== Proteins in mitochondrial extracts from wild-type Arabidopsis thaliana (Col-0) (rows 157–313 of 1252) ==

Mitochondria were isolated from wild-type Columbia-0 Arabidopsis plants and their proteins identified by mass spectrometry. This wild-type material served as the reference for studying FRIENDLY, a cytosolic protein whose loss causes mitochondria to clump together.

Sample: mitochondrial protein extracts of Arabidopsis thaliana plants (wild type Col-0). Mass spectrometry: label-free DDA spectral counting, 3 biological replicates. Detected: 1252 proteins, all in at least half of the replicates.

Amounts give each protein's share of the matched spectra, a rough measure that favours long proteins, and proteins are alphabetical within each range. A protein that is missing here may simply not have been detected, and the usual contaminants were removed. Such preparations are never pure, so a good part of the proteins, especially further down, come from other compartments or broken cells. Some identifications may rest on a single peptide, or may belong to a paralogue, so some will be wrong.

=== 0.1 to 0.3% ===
- ABC1 (Protein ABC transporter 1, mitochondrial); usual location: mitochondrion
- AGT1 (Serine--glyoxylate aminotransferase); usual location: peroxisome
- ARP1 (Large ribosomal subunit protein uL3z); usual location: cytoplasm
- At1g16870 (mitochondrial 28S ribosomal protei...)
- At1g26460 (Pentatricopeptide repeat-containing protein At1g26460, mitochondrial); usual location: mitochondrion
- At1g54220 (Dihydrolipoyllysine-residue acetyltransferase component 3 of pyruvate dehydrogenase complex, mitochondrial); usual location: mitochondrion
- At1g60770 (Large ribosomal subunit protein mL101 (rPPR4)); usual location: mitochondrion
- AT1G65540.1 (LETM1-like protein)
- At1g67350 (unknown protein)
- At1g80270 (Pentatricopeptide repeat-containing protein At1g80270, mitochondrial); usual location: mitochondrion
- At2g18330 (AAA-type ATPase family protein)
- At2g35605 (SWIB/MDM2 domain superfamily protein)
- At2g42710 (Ribosomal protein L1p/L10e family)
- At3g02650 (Small ribosomal subunit protein mS80 (rPPR6)); usual location: mitochondrion
- AT3G07480.1 (2Fe-2S ferredoxin-like superfamily...)
- At3g15090 (GroES-like zinc-binding alcohol de...)
- At3g15590 (Pentatricopeptide repeat-containing protein At3g15590, mitochondrial); usual location: mitochondrion
- AT3G24200.2 (FAD/NAD(P)-binding oxidoreductase ...)
- At3g48140 (B12D protein)
- At3g58610 (Ketol-acid reductoisomerase, chloroplastic); usual location: plastid and chloroplast
- At4g05400 (copper ion binding)
- At4g12130 (Putative transferase At4g12130, mitochondrial); usual location: mitochondrion
- AT4G16450.1 (unknown protein)
- At4g16800 (Probable enoyl-CoA hydratase 2, mitochondrial); usual location: mitochondrion
- At4g29480 (Mitochondrial ATP synthase subunit...)
- At5g23250 (Succinate--CoA ligase [ADP-forming] subunit alpha-2, mitochondrial); usual location: mitochondrion
- AT5G42150.1 (Glutathione S-transferase family p...)
- At5g47890 (NADH dehydrogenase [ubiquinone] 1 alpha subcomplex subunit 2); usual location: mitochondrion
- At5g49555 (FAD/NAD(P)-binding oxidoreductase ...)
- AT5G62690.1-AT5G62700.1 (tubulin beta chain 2, ...)
- atpA (ATP synthase subunit alpha, chloroplastic); usual location: plastid and chloroplast
- atpB (ATP synthase subunit beta, chloroplastic); usual location: plastid and chloroplast
- AVP1 (Pyrophosphate-energized vacuolar membrane proton pump 1); usual location: vacuole and endosome membrane
- BCA1 (Beta carbonic anhydrase 1, chloroplastic); usual location: plastid and chloroplast
- BCA2 (Beta carbonic anhydrase 2, chloroplastic); usual location: plastid and chloroplast
- CIB22 (NADH dehydrogenase [ubiquinone] 1 beta subcomplex subunit 9); usual location: mitochondrion
- CLPC1 (Chaperone protein ClpC1, chloroplastic); usual location: plastid and chloroplast
- COX5B-2 (Cytochrome c oxidase subunit 5b-2, mitochondrial); usual location: mitochondrion
- CYTC-1 (Cytochrome c-1); usual location: mitochondrion
- DELTA-OAT (Ornithine aminotransferase, mitochondrial); usual location: mitochondrion
- FBA2 (Fructose-bisphosphate aldolase 2, chloroplastic); usual location: plastid and chloroplast
- FBA3 (Fructose-bisphosphate aldolase 3, chloroplastic); usual location: plastid and chloroplast
- FBA8 (Fructose-bisphosphate aldolase 8, cytosolic); usual location: cytoplasm and cytosol
- GAMMACA1 (Gamma carbonic anhydrase 1, mitochondrial); usual location: mitochondrion
- GAMMACA3 (Gamma carbonic anhydrase 3, mitochondrial); usual location: mitochondrion
- GDH2 (Glycine cleavage system H protein 2, mitochondrial); usual location: mitochondrion
- GRXS15 (Monothiol glutaredoxin-S15, mitochondrial); usual location: mitochondrion
- GYRA (DNA gyrase subunit A, chloroplastic/mitochondrial); usual location: plastid and chloroplast
- GYRBM (DNA gyrase subunit B, mitochondrial); usual location: mitochondrion
- HSP90-3 (Heat shock protein 90-3); usual location: cytoplasm
- KDSB (3-deoxy-manno-octulosonate cytidylyltransferase, mitochondrial); usual location: mitochondrion
- MEE4/At2g33220 (NADH dehydrogenase [ubiquinone] 1 alpha subcomplex subunit 13-A); usual location: mitochondrion
- Mge2 (GrpE protein homolog 2, mitochondrial); usual location: mitochondrion
- MORF8 (Multiple organellar RNA editing factor 8, chloroplastic/mitochondrial); usual location: mitochondrion and plastid
- MTACP2 (Acyl carrier protein 2, mitochondrial); usual location: mitochondrion
- NDB1 (External alternative NAD(P)H-ubiquinone oxidoreductase B1, mitochondrial); usual location: mitochondrion and peroxisome
- NDB2 (External alternative NAD(P)H-ubiquinone oxidoreductase B2, mitochondrial); usual location: mitochondrion and peroxisome
- NFD5 (Small ribosomal subunit protein mS77 (rPPR2)); usual location: mitochondrion
- OEP163 (Outer envelope pore protein 16-3, chloroplastic/mitochondrial); usual location: plastid and chloroplast
- PECT1 (Ethanolamine-phosphate cytidylyltransferase); usual location: mitochondrion
- PHB1 (Prohibitin-1, mitochondrial); usual location: mitochondrion
- PMD1 (Peroxisomal and mitochondrial division factor 1); usual location: peroxisome and mitochondrion
- PMDH2 (Malate dehydrogenase 2, peroxisomal); usual location: peroxisome
- psbB (Photosystem II CP47 reaction center protein); usual location: plastid and chloroplast
- PSBO1 (Oxygen-evolving enhancer protein 1-1, chloroplastic); usual location: plastid and chloroplast
- PYRD (Dihydroorotate dehydrogenase (quinone), mitochondrial); usual location: mitochondrion
- RBG2 (Glycine-rich RNA-binding protein 2, mitochondrial); usual location: mitochondrion and secreted
- RBG3 (Glycine-rich RNA-binding protein 3, mitochondrial); usual location: mitochondrion
- RBG7 (Glycine-rich RNA-binding protein 7); usual location: cytoplasm and nucleus
- RHIP1 (RGS1-HXK1-interacting protein 1)
- RPL19A (Large ribosomal subunit protein eL19x)
- RPL4A (Large ribosomal subunit protein uL4z)
- RPS8A (Small ribosomal subunit protein eS8z)
- SAHH1 (Adenosylhomocysteinase 1)
- TGG2 (Myrosinase 2)
- TOM20-2 (Mitochondrial import receptor subunit TOM20-2); usual location: mitochondrion
- TUBA6 (Tubulin alpha-6 chain); usual location: cytoplasm and cytoskeleton

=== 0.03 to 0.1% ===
- ACT7 (Actin-7); usual location: cytoplasm and cytoskeleton
- ACT8/ACT2 (Actin-8); usual location: cytoplasm and cytoskeleton
- APX1 (L-ascorbate peroxidase 1, cytosolic); usual location: cytoplasm
- APX3 (L-ascorbate peroxidase 3); usual location: peroxisome and glyoxysome membrane
- At1g02370 (Pentatricopeptide repeat-containing protein At1g02370, mitochondrial); usual location: mitochondrion
- AT1G04480.1-AT2G33370.1-AT3G04400.1 (Ribosomal ...)
- At1g16700 (NADH dehydrogenase [ubiquinone] iron-sulfur protein 8-B, mitochondrial); usual location: mitochondrion
- AT1G19140.2 (unknown protein)
- At1g53645 (hydroxyproline-rich glycoprotein f...)
- At1g57720 (Probable elongation factor 1-gamma 2)
- At1g64880 (Ribosomal protein S5 family protein)
- At2g31060 (elongation factor family protein)
- At2g35010 (Thioredoxin O1, mitochondrial); usual location: mitochondrion
- At2g35790 (unknown protein)
- AT3G11070.1 (Outer membrane OMP85 family protein)
- At3g15020 (Malate dehydrogenase 2, mitochondrial); usual location: mitochondrion
- At3g18240 (Ribosomal protein S24/S35, mitocho...)
- At3g27570 (Sucrase/ferredoxin-like family pro...)
- At3g58140 (Phenylalanine--tRNA ligase, chloroplastic/mitochondrial); usual location: plastid and chloroplast
- AT4G00860.1 (Protein of unknown function (DUF11...)
- At4g13360 (3-hydroxyisobutyryl-CoA hydrolase-like protein 3, mitochondrial); usual location: mitochondrion
- At4g30010 (unknown protein)
- At4g31810 (Small ribosomal subunit protein mS47); usual location: mitochondrion
- At4g32605 (Mitochondrial glycoprotein family ...)
- At5g02050 (Mitochondrial glycoprotein family ...)
- AT5G05520.1 (Outer membrane OMP85 family protein)
- At5g10730 (NAD(P)-binding Rossmann-fold super...)
- At5g11770 (NADH dehydrogenase [ubiquinone] iron-sulfur protein 7, mitochondrial); usual location: mitochondrion
- AT5G13420.1 (Aldolase-type TIM barrel family pr...)
- AT5G44020.1 (HAD superfamily, subfamily IIIB ac...)
- At5g64400 (unknown protein)
- AT5G66860.1 (Ribosomal protein L25/Gln-tRNA syn...)
- CAC2 (Biotin carboxylase, chloroplastic); usual location: plastid and chloroplast
- CBR1 (NADH--cytochrome b5 reductase 1); usual location: mitochondrion
- CBSCBSPB3 (CBS domain-containing protein CBSCBSPB3); usual location: membrane
- CLPC2 (Chaperone protein ClpC2, chloroplastic); usual location: plastid and chloroplast
- CLPP2 (ATP-dependent Clp protease proteolytic subunit 2, mitochondrial); usual location: mitochondrion
- CLPX1 (CLP protease regulatory subunit CLPX1, mitochondrial); usual location: mitochondrion
- CP29B (RNA-binding protein CP29B, chloroplastic); usual location: plastid and chloroplast
- CPN20 (20 kDa chaperonin, chloroplastic); usual location: plastid and chloroplast
- DLD (D-lactate dehydrogenase [cytochrome], mitochondrial); usual location: mitochondrion
- EMB1796 (Pentatricopeptide repeat-containing protein At3g49240, mitochondrial); usual location: mitochondrion
- ENO2 (Bifunctional enolase 2/transcriptional activator); usual location: cytoplasm and cytosol
- GAMMACAL2 (Gamma carbonic anhydrase-like 2, mitochondrial); usual location: mitochondrion
- GFA2 (Chaperone protein dnaJ GFA2, mitochondrial); usual location: mitochondrion
- GRP23 (Pentatricopeptide repeat-containing protein At1g10270); usual location: nucleus
- HSP70-6 (Heat shock 70 kDa protein 6, chloroplastic); usual location: plastid and chloroplast
- HXK2 (Hexokinase-2); usual location: mitochondrion
- IDH2 (Isocitrate dehydrogenase [NAD] regulatory subunit 2, mitochondrial); usual location: mitochondrion
- KPHMT1 (3-methyl-2-oxobutanoate hydroxymethyltransferase 1, mitochondrial); usual location: mitochondrion
- LIP1 (Lipoyl synthase, mitochondrial); usual location: mitochondrion
- MEFG2 (Elongation factor G-2, mitochondrial); usual location: mitochondrion
- MitHPPK/DHPS (Folate synthesis bifunctional protein, mitochondrial); usual location: mitochondrion
- MLP423 (MLP-like protein 423)
- MPA1 (Puromycin-sensitive aminopeptidase)
- MPC4 (Mitochondrial pyruvate carrier 4); usual location: mitochondrion
- MPPalpha2 (Probable mitochondrial-processing peptidase subunit alpha-2, chloroplastic/mitochondrial); usual location: plastid and chloroplast
- NFD3 (Small ribosomal subunit protein uS11m); usual location: mitochondrion
- OVA6 (Proline--tRNA ligase, chloroplastic/mitochondrial); usual location: plastid and chloroplast
- PGDH1 (D-3-phosphoglycerate dehydrogenase 1, chloroplastic); usual location: plastid and chloroplast
- PHB6 (Prohibitin-6, mitochondrial); usual location: mitochondrion
- PNM1 (Small ribosomal subunit protein mL104 (rPPR9)); usual location: mitochondrion and nucleus
- PPR336 (Small ribosomal subunit protein mS86 (rPPR1)); usual location: mitochondrion
- PREP1 (Presequence protease 1, chloroplastic/mitochondrial); usual location: plastid and chloroplast
- RBG5 (Glycine-rich RNA-binding protein 5, mitochondrial); usual location: mitochondrion
- RIDA (Reactive Intermediate Deaminase A, chloroplastic); usual location: plastid and chloroplast
- RPL3B (Large ribosomal subunit protein uL3m); usual location: mitochondrion
- RPL6C/RPL6B (Large ribosomal subunit protein eL6x)
- RPP0B (Large ribosomal subunit protein uL10y)
- RPS13A (Small ribosomal subunit protein uS15z)
- RPS3AA (Small ribosomal subunit protein eS1z); usual location: cytoplasm
- RPS4A/RPS4B/RPS4D (Small ribosomal subunit protein eS4z); usual location: cytoplasm
- RPS5B (Small ribosomal subunit protein uS7y)
- RPSaA (Small ribosomal subunit protein uS2z); usual location: cytoplasm
- SDH6 (Succinate dehydrogenase subunit 6, mitochondrial); usual location: mitochondrion
- TGG1 (Myrosinase 1); usual location: vacuole
- TOM20-3 (Mitochondrial import receptor subunit TOM20-3); usual location: mitochondrion
- UCR1-1/UCR1-2 (Cytochrome b-c1 complex subunit Rieske-1, mitochondrial); usual location: mitochondrion
- UP3 (Stress-response A/B barrel domain-containing protein UP3); usual location: peroxisome
- VDAC4 (Mitochondrial outer membrane protein porin 4); usual location: cell membrane and mitochondrion